== Fasn – Fatty acid synthase in Mus musculus (entries 1 to 228 of 685) ==

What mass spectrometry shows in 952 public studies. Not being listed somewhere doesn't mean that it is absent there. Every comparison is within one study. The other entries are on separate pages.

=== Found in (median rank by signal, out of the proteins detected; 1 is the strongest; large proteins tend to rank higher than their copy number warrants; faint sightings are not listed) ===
- N9 microglia	#5 of 6300 (1 study)
- submandibular gland	#5 of 3900 (1 study)
- alveolar type 2 cells	#6 of 3700 (1 study)
- adipose tissue	#8 of 6500 (1 study)
- B16-F10 cells	#10 of 7400 (1 study)
- type II pneumocytes	#5 of 1600 (1 study)
- brown adipose tissue	#8 of 3800 (12 studies, middle half 1 to 36)
- NSC-34 cells	#12 of 6300 (1 study)
- spinal cord neural stem cells	#12 of 5400 (1 study)
- B16 cells	#13 of 5600 (1 study)
- LM3 cells	#16 of 5800 (1 study)
- embryo head	#19 of 7400 (1 study)
- subcutaneous white adipose tissue	#20 of 6100 (3 studies, 11 to 31)
- MH22a cells	#24 of 6300 (1 study)
- ML-1 cells	#27 of 7000 (1 study)
- epididymal white adipose tissue	#23 of 4800 (5 studies, 1 to 58)
- Ba/F3 cells	#24 of 4900 (3 studies, 21 to 34)
- Th2 cells	#32 of 7200 (2 studies, 22 to 41)
- retinal progenitor cells	#26 of 4700 (1 study)
- KPK cells	#25 of 3700 (1 study)
- lymph node T cells	#37 of 7000 (1 study)
- activated CD4+ T cells	#31 of 4600 (2 studies, 25 to 37)
- Hoxb8-FL cells	#24 of 2600 (1 study)
- muscle satellite cells	#25 of 2700 (1 study)
- LLC cells	#36 of 5500 (1 study)
- somites	#43 of 7500 (1 study)
- anterior presomitic mesoderm	#44 of 7500 (1 study)
- gonadal adipose tissue	#41 of 6400 (1 study)
- posterior presomitic mesoderm	#44 of 7400 (1 study)
- hippocampal slice culture	#22 of 1800 (1 study)
- iKras PDAC cells	#39 of 5100 (1 study)
- neocortex	#40 of 5100 (1 study)
- lung tumor	#40 of 5000 (2 studies, 24 to 55)
- cytotoxic T cells	#46 of 6600 (5 studies, 32 to 56)
- skin fibroblasts	#44 of 5400 (1 study)
- cortical neurons (Mus musculus with West Nile virus)	#42 of 4800 (1 study)
- blood progenitor cells	#57 of 8300 (1 study)
- head	#51 of 5800 (1 study)
- spinal cord stem cell cultures	#48 of 4900 (1 study)
- neural progenitor cells	#34 of 2400 (3 studies, 8 to 89)
- CLU177 cells	#45 of 4100 (1 study)
- spermatocytes	#63 of 7000 (1 study)
- kidney (Mus musculus with Mouse kidney parvovirus)	#35 of 2100 (1 study)
- MutuDC cells	#62 of 6400 (1 study)
- T-cell blasts	#50 of 4100 (1 study)
- activated B cells	#69 of 7800 (2 studies, 58 to 80)
- sublingual gland	#53 of 3900 (1 study)
- NCU10K cells	#52 of 3600 (1 study)
- subcutaneous adipose tissue	#70 of 6200 (2 studies, 56 to 85)
- gastruloids	#65 of 5000 (1 study)
- fibroblasts	#74 of 6400 (2 studies, 61 to 87)
- pulmonary artery smooth muscle cells	#45 of 2200 (1 study)
- E0771 cells	#76 of 6000 (1 study)
- reticulocytes	#46 of 2000 (1 study)
- cortical astrocytes	#64 of 3900 (2 studies, 48 to 81)
- neural stem cells	#62 of 3600 (4 studies, 14 to 160)
- peripheral nerve	#58 of 2900 (1 study)
- cortical thymic epithelial cells	#60 of 2900 (1 study)
- distal colon	#86 of 6000 (1 study)
- Y1 cells	#66 of 3400 (1 study)
- KP-1 cells	#69 of 3600 (1 study)
- RAW264.7 cells (Mus musculus with Streptococcus suis)	#61 of 2800 (1 study)
- gastric epithelial cells	#76 of 4400 (1 study)
- preosteoclasts	#86 of 5600 (1 study)
- intestinal organoids	#81 of 4600 (3 studies, 56 to 260)
- ear dermis	#54 of 2000 (1 study)
- Th17 cells	#84 of 4600 (2 studies, 65 to 100)
- lens fiber cells	#61 of 2300 (1 study)
- TtT/GF cells	#57 of 2000 (1 study)
- cecum	#84 of 4200 (1 study)
- spermatogonia	#100 of 5900 (2 studies, 65 to 140)
- liver	#88 of 4500 (97 studies, middle half 23 to 180)
- back skin	#83 of 3600 (1 study)
- mixed forebrain culture	#80 of 3300 (1 study)
- proximal colon	#110 of 5900 (1 study)
- lens	#79 of 3100 (2 studies, 51 to 110)
- cardiac endothelial cells	#66 of 2100 (1 study)
- gonadal white adipose tissue	#47 of 1000 (1 study)
- NIH-3T3 cells	#95 of 4300 (9 studies, middle half 76 to 140)
- activated splenocytes	#100 of 5000 (1 study)
- induced regulatory T cells	#90 of 3800 (1 study)
- ventral tegmental area	#84 of 3200 (1 study)
- colon epithelial cells	#100 of 4700 (5 studies, 35 to 280)
- lung	#110 of 5000 (22 studies, middle half 28 to 220)
- MPC3 cells	#76 of 2500 (1 study)
- colon (Mus musculus with Citrobacter rodentium)	#100 of 4700 (1 study)
- reprogrammed hepatocytes	#94 of 3800 (1 study)
- lung tumor-derived cells	#67 of 1800 (1 study)
- tail tendon	#77 of 2300 (1 study)
- visceral adipose tissue	#130 of 6300 (2 studies, 50 to 210)
- cortico-hippocampal neurons	#100 of 3800 (1 study)
- colon epithelium (Mus musculus with Citrobacter rodentium)	#140 of 6300 (1 study)
- cortical cultures (Mus musculus with Human alphaherpesvirus 1)	#120 of 4100 (1 study)
- mammary xenograft tumor (Homo sapiens with Mus musculus)	#160 of 8100 (1 study)
- prefrontal cortex	#140 of 5600 (4 studies, 39 to 200)
- cultured hippocampal neurons	#120 of 4400 (1 study)
- lacrimal gland	#71 of 1500 (1 study)
- podocytes	#160 of 7400 (1 study)
- neuroblastoma tumor	#180 of 8200 (2 studies, 110 to 240)
- back skin dermis	#84 of 1900 (1 study)
- thymus	#170 of 7800 (3 studies, 96 to 310)
- rectus femoris muscle	#100 of 2700 (1 study)
- AML cells	#150 of 5600 (1 study)
- lung fibroblasts	#170 of 7100 (1 study)
- CT26 cells	#97 of 2100 (1 study)
- IMG microglial cells	#190 of 7700 (2 studies, 180 to 190)
- synovial fluid	#97 of 2000 (1 study)
- embryonic cerebral cortex	#170 of 6200 (2 studies, 81 to 260)
- kidney medullary cells	#140 of 4200 (1 study)
- thalamus	#160 of 5200 (2 studies, 56 to 270)
- Pfa1 cells	#140 of 4100 (1 study)
- diaphragm	#180 of 6100 (1 study)
- cortical projection neurons	#87 of 1400 (1 study)
- medial prefrontal cortex	#120 of 2400 (1 study)
- aortic arch	#100 of 1700 (3 studies, 52 to 100)
- T cells	#180 of 5100 (4 studies, 88 to 560)
- embryonic stem cells	#180 of 4900 (26 studies, middle half 110 to 430)
- sciatic nerve	#190 of 5500 (6 studies, 20 to 500)
- pericytes	#190 of 5000 (1 study)
- aorta	#140 of 2800 (6 studies, 85 to 820)
- alveolar macrophages	#170 of 4000 (1 study)
- gonadal white adipocytes	#240 of 7600 (1 study)
- testis	#190 of 4800 (10 studies, middle half 140 to 540)
- primary neurons	#200 of 5000 (2 studies, 110 to 300)
- preCFU-E bone marrow progenitors	#200 of 4400 (1 study)
- forebrain	#210 of 4700 (2 studies, 39 to 380)
- cancer-associated fibroblasts	#230 of 5500 (1 study)
- suprachiasmatic nucleus	#120 of 1500 (1 study)
- mIMCD-3 cells	#220 of 5100 (2 studies, 74 to 370)
- corpus callosum	#230 of 5100 (2 studies, 180 to 270)
- cortical neurons	#230 of 4900 (9 studies, middle half 33 to 330)
- dorsal root ganglion	#290 of 7900 (3 studies, 51 to 300)
- brain	#220 of 4400 (47 studies, middle half 88 to 610)
- colon	#190 of 3300 (12 studies, middle half 120 to 360)
- BMA3.1A7 cells	#250 of 5500 (1 study)
- hepatocellular carcinoma tumor	#110 of 1100 (1 study)
- muscle	#200 of 3500 (3 studies, 110 to 410)
- tenocytes	#270 of 6200 (1 study)
- BV-2 cells	#270 of 6000 (5 studies, 220 to 840)
- forepaw	#210 of 3500 (1 study)
- C2C12 cells	#270 of 6100 (2 studies, 230 to 320)
- sperm	#230 of 4200 (3 studies, 83 to 1400)
- cerebral cortex	#240 of 4400 (16 studies, middle half 130 to 490)
- immortalized bone marrow-derived macrophages	#240 of 4400 (5 studies, 67 to 920)
- CD8+ T cells	#300 of 6500 (15 studies, middle half 110 to 530)
- immortalized macrophages	#220 of 3400 (2 studies, 50 to 380)
- preMegE bone marrow progenitors	#240 of 4200 (1 study)
- MEF cells	#270 of 5100 (1 study)
- pancreatic cancer cells	#320 of 7100 (1 study)
- embryonic fibroblasts	#260 of 4800 (26 studies, middle half 120 to 470)
- lineage-negative bone marrow cells	#240 of 4000 (1 study)
- hippocampal neurons	#330 of 7300 (2 studies, 180 to 470)
- AML12 cells	#240 of 4100 (3 studies, 76 to 250)
- hippocampus	#240 of 4100 (47 studies, middle half 160 to 640)
- naive CD4+ T cells	#230 of 3500 (4 studies, 160 to 330)
- fetal liver HSPCs	#240 of 3800 (1 study)
- bEnd.3 cells	#280 of 5300 (2 studies, 74 to 490)
- paw skin	#330 of 6900 (2 studies, 320 to 330)
- bone marrow-derived dendritic cells (Mus musculus with Murine coronavirus)	#200 of 2600 (1 study)
- ileum	#160 of 1600 (3 studies, 76 to 460)
- pancreatic cancer organoids	#290 of 5100 (1 study)
- MIN6 cells	#310 of 5600 (2 studies, 100 to 520)
- natural killer cells	#290 of 4600 (2 studies, 200 to 370)
- spleen T cells	#250 of 3300 (1 study)
- bone marrow pro/pre-B cells	#280 of 4200 (1 study)
- primary myoblasts	#320 of 5000 (2 studies, 230 to 410)
- Neuro-2a cells	#330 of 5200 (4 studies, 150 to 570)
- thoracic aorta	#300 of 4400 (2 studies, 48 to 560)
- colon enterocytes	#180 of 1500 (1 study)
- midbrain	#340 of 5100 (1 study)
- lung adenocarcinoma cells	#360 of 5500 (1 study)
- cortex	#240 of 2500 (5 studies, 150 to 2300)
- olfactory bulb	#290 of 3600 (3 studies, 180 to 910)
- ovary	#400 of 6900 (2 studies, 130 to 680)
- RAW264.7 cells	#350 of 5100 (4 studies, 96 to 600)
- J774A.1 cells	#280 of 3200 (2 studies, 210 to 350)
- J774A.1 macrophages	#49 of 98 (1 study)
- dorsal root ganglion macrophages	#220 of 1900 (1 study)
- spinal cord	#290 of 3300 (6 studies, 90 to 390)
- astrocytes	#410 of 6800 (2 studies, 400 to 430)
- dendritic cells	#120 of 560 (1 study)
- granulosa cells	#290 of 3200 (1 study)
- γδT17 cells	#410 of 6100 (1 study)
- lymph node fibroblastic reticular cells	#280 of 2800 (1 study)
- carotid artery	#92 of 300 (1 study)
- hepatocytes	#320 of 3600 (6 studies, 46 to 950)
- Paneth cells	#370 of 4600 (1 study)
- Hoxb8 progenitor cells	#380 of 4800 (1 study)
- colonic mucus	#220 of 1500 (1 study)
- CGR8 cells	#430 of 6000 (1 study)
- colon absorptive progenitor cells	#230 of 1600 (1 study)
- Paneth cells (Mus musculus with Salmonella enterica)	#380 of 4600 (1 study)
- striatum	#400 of 4700 (11 studies, middle half 240 to 610)
- triceps brachii muscle	#260 of 2000 (1 study)
- Pfa1 embryonic fibroblasts	#260 of 1900 (1 study)
- bone marrow monocytes	#380 of 4100 (1 study)
- primary hepatocytes	#420 of 4900 (2 studies, 380 to 450)
- naive CD8+ T cells	#420 of 4700 (2 studies, 360 to 480)
- CD4+ T cells	#480 of 6100 (9 studies, middle half 290 to 520)
- ventral mesencephalon	#240 of 1500 (1 study)
- right atrium	#460 of 5500 (2 studies, 270 to 650)
- brainstem	#440 of 5000 (2 studies, 330 to 550)
- colon crypt stem cells	#250 of 1600 (1 study)
- activated T cells	#300 of 2300 (1 study)
- pancreatic islets	#470 of 5500 (7 studies, 23 to 1100)
- stomach	#570 of 7700 (3 studies, 440 to 890)
- medial forebrain bundle	#250 of 1500 (1 study)
- skin	#340 of 2600 (4 studies, 60 to 600)
- bone marrow-derived dendritic cells	#360 of 2900 (2 studies, 210 to 510)
- EpH4 cells	#280 of 1800 (1 study)
- small intestine	#490 of 5200 (3 studies, 430 to 520)
- neural retina	#540 of 6200 (2 studies, 200 to 890)
- hypothalamus	#430 of 3900 (9 studies, middle half 310 to 570)
- spleen B cells	#530 of 5900 (2 studies, 480 to 580)
- hippocampal graft (Homo sapiens with Mus musculus)	#610 of 7600 (1 study)
- bone marrow	#460 of 4400 (4 studies, 350 to 940)
- large intestine	#600 of 7300 (1 study)
- spleen	#580 of 6600 (11 studies, middle half 200 to 1200)
- small cell lung cancer cells	#540 of 5700 (1 study)
- hepatoma cells	#670 of 8600 (1 study)
- calvarial osteoblasts	#500 of 4800 (1 study)
- pluripotent stem cells	#600 of 7000 (1 study)
- lung neutrophils	#460 of 4000 (2 studies, 360 to 550)
- circle of Willis	#460 of 4000 (1 study)
- intestine	#580 of 6000 (4 studies, 90 to 3100)
- RIL-175 cells	#320 of 1900 (1 study)
- mast cells	#600 of 6600 (1 study)
- liver sinusoidal endothelial cells	#600 of 6500 (1 study)